**Interleukin enhancer binding factor 3 (ILF3) in Felis catus**

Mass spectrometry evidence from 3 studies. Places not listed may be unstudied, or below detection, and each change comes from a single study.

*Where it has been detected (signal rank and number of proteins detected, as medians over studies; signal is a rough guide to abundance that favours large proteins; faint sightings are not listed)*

• renal cortex; #330 of 2600 (1 study)
• renal medulla; #510 of 2400 (1 study)
• blood serum; #750 of 1600 (1 study)
• oocytes; #1100 of 3200 (1 study)